**phyhd1, Phytanoyl-CoA dioxygenase domain-containing protein 1 in Danio rerio**

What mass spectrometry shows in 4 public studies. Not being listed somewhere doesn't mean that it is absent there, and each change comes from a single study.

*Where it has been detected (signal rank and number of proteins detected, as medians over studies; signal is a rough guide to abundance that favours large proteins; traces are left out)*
- retina	rank 66 of 1300 (1 study)
- liver	rank 190 of 5200 (1 study)
- eye	rank 1200 of 2700 (1 study)
- larva	rank 3400 of 6000 (1 study)

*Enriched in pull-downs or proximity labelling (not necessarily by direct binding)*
- AHA-labeled (4 mM, 48 h) vs unlabeled control — BONCAT (DBCO-agarose click) pull-downs from whole zebrafish larvae — quantified only in AHA 48 h (n=3)